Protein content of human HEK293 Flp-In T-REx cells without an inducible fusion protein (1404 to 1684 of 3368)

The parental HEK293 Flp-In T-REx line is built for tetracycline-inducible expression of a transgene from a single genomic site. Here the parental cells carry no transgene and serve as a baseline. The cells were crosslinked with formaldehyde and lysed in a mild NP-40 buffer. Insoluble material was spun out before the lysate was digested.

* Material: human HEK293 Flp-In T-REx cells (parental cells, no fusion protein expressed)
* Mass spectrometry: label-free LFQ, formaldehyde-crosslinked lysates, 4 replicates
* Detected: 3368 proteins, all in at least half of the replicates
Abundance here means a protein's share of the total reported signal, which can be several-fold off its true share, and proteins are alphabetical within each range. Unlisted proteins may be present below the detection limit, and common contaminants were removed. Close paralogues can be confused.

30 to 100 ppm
* ACOT9 [Q9Y305]
* ACSS1 [Q9NUB1]
* ACTL6A [O96019]
* AGFG1 [P52594]
* AGL [P35573]
* AKAP1 [Q92667]
* ALG5 [Q9Y673]
* AP1G1 [O43747]
* AP2B1 [P63010]
* AP3S1 [Q92572]
* APOO [Q9BUR5]
* ARL1 [P40616]
* ARPC3 [O15145]
* ARPC4 [P59998]
* ASCC3 [Q8N3C0]
* ATG9A [Q7Z3C6]
* ATOX1 [O00244]
* ATP5ME [P56385]
* B4GAT1 [O43505]
* BAG2 [O95816]
* BCCIP [Q9P287]
* BNIP1 [Q12981]
* BORCS6 [Q96GS4]
* BPNT2 [Q9NX62]
* BYSL [Q13895]
* C8orf33 [Q9H7E9]
* CAPNS1 [P04632]
* CAPRIN1 [Q14444]
* CARM1 [Q86X55]
* CASK [O14936]
* CD81 [P60033]
* CDK2 [P24941]
* CDK5RAP3 [Q96JB5]
* CDKAL1 [Q5VV42]
* CHCHD4 [Q8N4Q1]
* CHMP4B [Q9H444]
* CKS2 [P33552]
* COPS5 [Q92905]
* COQ5 [Q5HYK3]
* CORO7 [P57737]
* COX15 [Q7KZN9]
* CPSF6 [Q16630]
* CUL3 [Q13618]
* CUL4B [Q13620]
* CYB5A [P00167]
* DCTN3 [O75935]
* DCTN4 [Q9UJW0]
* DEGS1 [O15121]
* DHODH [Q02127]
* DHRS7B [Q6IAN0]
* DNAJB12 [Q9NXW2]
* DNAJC19 [Q96DA6]
* DNASE2 [O00115]
* DNPH1 [O43598]
* DPYSL4 [O14531]
* DYNC1I2 [Q13409]
* ECHDC1 [Q9NTX5]
* ECSIT [Q9BQ95]
* EHD4 [Q9H223]
* EIF2B1 [Q14232]
* EIF2B3 [Q9NR50]
* EIF2B4 [Q9UI10]
* EIF2B5 [Q13144]
* EIF4A2 [Q14240]
* ELMOD2 [Q8IZ81]
* EMC3 [Q9P0I2]
* EMC8 [O43402]
* ERGIC3 [Q9Y282]
* ERMP1 [Q7Z2K6]
* FKBP5 [Q13451]
* FXR1 [P51114]
* GALK1 [P51570]
* GBA1 [P04062]
* GCDH [Q92947]
* GLB1 [P16278]
* GLDC [P23378]
* GLRX5 [Q86SX6]
* GNAI2 [P04899]
* GNB2 [P62879]
* GNPDA1 [P46926]
* GOLGB1 [Q14789]
* GORASP2 [Q9H8Y8]
* GPAA1 [O43292]
* GRHPR [Q9UBQ7]
* GRWD1 [Q9BQ67]
* GSK3A [P49840]
* GYS1 [P13807]
* H1-2 [P16403]
* HCCS [P53701]
* HGS [O14964]
* HMGA1 [P17096]
* HMGCL [P35914]
* HMGCS1 [Q01581]
* HNRNPCL4 [P0DMR1]
* HNRNPUL1 [Q9BUJ2]
* INF2 [Q27J81]
* ISOC1 [Q96CN7]
* ITGA2 [P17301]
* ITPA [Q9BY32]
* JUP [P14923]
* KHDRBS1 [Q07666]
* KLC2 [Q9H0B6]
* KPNA3 [O00505]
* L2HGDH [Q9H9P8]
* LANCL1 [O43813]
* LASP1 [Q14847]
* LEMD2 [Q8NC56]
* LNPK [Q9C0E8]
* LTV1 [Q96GA3]
* LUC7L [Q9NQ29]
* MACF1 [Q9UPN3]
* MAP2K1 [Q02750]
* METAP1 [P53582]
* MIX23 [Q4VC31]
* MMGT1 [Q8N4V1]
* MPDU1 [O75352]
* MPI [P34949]
* MRI1 [Q9BV20]
* MRM3 [Q9HC36]
* MRPL14 [Q6P1L8]
* MRPL28 [Q13084]
* MRPL40 [Q9NQ50]
* MRPL48 [Q96GC5]
* MRPL49 [Q13405]
* MRPL53 [Q96EL3]
* MRPL58 [Q14197]
* MRPS15 [P82914]
* MTA2 [O94776]
* MTDH [Q86UE4]
* MTOR [P42345]
* MTPN [P58546]
* MTREX [P42285]
* MYO6 [Q9UM54]
* NAE1 [Q13564]
* NCAM1 [P13591]
* NCAPG [Q9BPX3]
* NCKAP1 [Q9Y2A7]
* NDC1 [Q9BTX1]
* NDRG3 [Q9UGV2]
* NDUFA12 [Q9UI09]
* NDUFA5 [Q16718]
* NDUFA6 [P56556]
* NDUFB3 [O43676]
* NDUFB4 [O95168]
* NFU1 [Q9UMS0]
* NHERF1 [O14745]
* NPLOC4 [Q8TAT6]
* NPTN [Q9Y639]
* NRAS [P01111]
* OCLN [Q16625]
* P3H1 [Q32P28]
* PACSIN2 [Q9UNF0]
* PAPOLA [P51003]
* PBK [Q96KB5]
* PCK2 [Q16822]
* PCNP [Q8WW12]
* PDK3 [Q15120]
* PDXDC1 [Q6P996]
* PFDN5 [Q99471]
* PGLS [O95336]
* PGM2 [Q96G03]
* PGM3 [O95394]
* PI4K2A [Q9BTU6]
* PIGK [Q92643]
* PIGS [Q96S52]
* PIH1D1 [Q9NWS0]
* PITPNA [Q00169]
* PLAA [Q9Y263]
* PLBD2 [Q8NHP8]
* PLGRKT [Q9HBL7]
* PLOD3 [O60568]
* PLP2 [Q04941]
* PLXNB2 [O15031]
* PM20D2 [Q8IYS1]
* POFUT1 [Q9H488]
* POGLUT2 [Q6UW63]
* POLRMT [O00411]
* PPP1R7 [Q15435]
* PPP3R1 [P63098]
* PRCP [P42785]
* PRKACA [P17612]
* PRKCD [Q05655]
* PRRC2A [P48634]
* PSAP [P07602]
* PSMD10 [O75832]
* PSMD9 [O00233]
* PSMG1 [O95456]
* PTGES2 [Q9H7Z7]
* PTP4A2 [Q12974]
* PUM1 [Q14671]
* PUS7 [Q96PZ0]
* RAB11FIP1 [Q6WKZ4]
* RAB35 [Q15286]
* RAB9A [P51151]
* RAE1 [P78406]
* RAP1A [P62834]
* RAVER1 [Q8IY67]
* RCC1 [P18754]
* RFC2 [P35250]
* RFC4 [P35249]
* RNASEH2A [O75792]
* RO60 [P10155]
* ROMO1 [P60602]
* RPA3 [P35244]
* RPAP3 [Q9H6T3]
* RPS29 [P62273]
* RPS6KA3 [P51812]
* SAMM50 [Q9Y512]
* SART3 [Q15020]
* SCD [O00767]
* SCYL1 [Q96KG9]
* SEC16A [O15027]
* SEPHS1 [P49903]
* SEPTIN9 [Q9UHD8]
* SERPINB6 [P35237]
* SF1 [Q15637]
* SF3A2 [Q15428]
* SH3GLB2 [Q9NR46]
* SKIC8 [Q9GZS3]
* SLC25A22 [Q9H936]
* SLC27A4 [Q6P1M0]
* SLC2A1 [P11166]
* SMAP [O00193]
* SNRNP70 [P08621]
* SNRPC [P09234]
* SORT1 [Q99523]
* SPRYD4 [Q8WW59]
* SRRM2 [Q9UQ35]
* SRSF6/SRSF4 [Q13247]
* STAT3 [P40763]
* STIM1 [Q13586]
* STK26 [Q9P289]
* STX5 [Q13190]
* SUMF2 [Q8NBJ7]
* SYNGR2 [O43760]
* SYPL1 [Q16563]
* TAMM41 [Q96BW9]
* TBCD [Q9BTW9]
* TBL2 [Q9Y4P3]
* TFG [Q92734]
* THEM6 [Q8WUY1]
* THNSL1 [Q8IYQ7]
* TIMM29 [Q9BSF4]
* TIMMDC1 [Q9NPL8]
* TMCO1 [Q9UM00]
* TMEM165 [Q9HC07]
* TMEM205 [Q6UW68]
* TOP1 [P11387]
* TRIM4 [Q9C037]
* TRMT112 [Q9UI30]
* TRNT1 [Q96Q11]
* TSN [Q15631]
* TWF1 [Q12792]
* TXNRD1 [Q16881]
* TYSND1 [Q2T9J0]
* U2AF2 [P26368]
* UBE2S [Q16763]
* UBE2T [Q9NPD8]
* UBL4A [P11441]
* UBXN1 [Q04323]
* UHRF1 [Q96T88]
* UMPS [P11172]
* UQCC2 [Q9BRT2]
* UQCRH [P07919]
* UROD [P06132]
* USP11 [P51784]
* VAMP7 [P51809]
* VPS29 [Q9UBQ0]
* VRK1 [Q99986]
* WDR44 [Q5JSH3]
* WDR62 [O43379]
* XPNPEP1 [Q9NQW7]
* XPOT [O43592]
* YRDC [Q86U90]
* YTHDF2 [Q9Y5A9]
* ZNF428 [Q96B54]
* ZNHIT2 [Q9UHR6]
* ZNRD2 [O60232]
* ZRANB2 [O95218]
* ZW10 [O43264]
* ZYX [Q15942]